CAR 17:1

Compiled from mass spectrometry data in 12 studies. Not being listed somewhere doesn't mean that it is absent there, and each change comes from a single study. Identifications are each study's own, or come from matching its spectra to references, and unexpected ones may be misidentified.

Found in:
skeletal muscle (Mus musculus) — 2 studies
liver (Mus musculus) — 2 studies
blood plasma (Mus musculus) — 2 studies
liver (Rattus norvegicus) — 2 studies
embryo (Danio rerio) — 1 study
blood serum (Homo sapiens) — 1 study
BT-474 cells (Homo sapiens) — 1 study
CAL-120 cells (Homo sapiens) — 1 study
HCC1806 cells (Homo sapiens) — 1 study
Hs 578T cells (Homo sapiens) — 1 study
MCF7 cells (Homo sapiens) — 1 study
MDA-MB-231 cells (Homo sapiens) — 1 study
MDA-MB-468 cells (Homo sapiens) — 1 study
SUM159PT cells (Homo sapiens) — 1 study
blood (Homo sapiens) — 1 study
epididymal adipose tissue (Mus musculus) — 1 study
cerebral cortex (Mus musculus) — 1 study
lung (Mus musculus) — 1 study
brain (Mus musculus) — 1 study
heart (Mus musculus) — 1 study
blood serum (Mus musculus) — 1 study
bone marrow-derived macrophages (Mus musculus) — 1 study
blood plasma (Rattus norvegicus) — 1 study
hippocampus (Rattus norvegicus) — 1 study

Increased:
immediately after race walk vs before race walk, in serum of male student race-walking athletes: 1.6-fold (n=19)
LPS plus IFNγ vs untreated, in bone marrow-derived macrophages from mice: 4.7-fold (n=4)
40 uM Fasnall vs untreated, in human BT-474 breast cancer cells (intracellular metabolites): 2.3-fold (n=3)
aged (112 weeks) vs young (8 weeks), in liver of male C57BL/6J mice: 1.7-fold (n=5)
Fasnall (1 h) vs control, in liver of adult female NSG mice: 2-fold (n=3)
Fasnall (6 h) vs control, in liver of adult female NSG mice: 2-fold (n=3)

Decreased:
5 uM TVB-3166 (24 h) vs DMSO control, in human BT-474 breast cancer cells: 1.7-fold (n=3)